gaa2, Lysosomal alpha-glucosidase isoform X3 in Danio rerio

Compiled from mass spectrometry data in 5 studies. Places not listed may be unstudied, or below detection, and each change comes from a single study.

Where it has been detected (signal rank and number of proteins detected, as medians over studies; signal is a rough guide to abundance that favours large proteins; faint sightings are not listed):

  gastrointestinal tract — #21 of 1700 (1 study)
  gut — #290 of 480 (1 study)
  liver — #1100 of 3000 (2 studies, 370 to 1800)
  PAC2 cells — #3800 of 6400 (1 study)

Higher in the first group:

  day 28 (late stationary phase) vs day 4 (early exponential phase) — zebrafish PAC2 embryonic cell line cultured cells — 2.1× (n=3)
  day 18 (early stationary phase) vs day 7 (mid-exponential phase) — zebrafish PAC2 embryonic cell line cultured cells — 2× (n=3)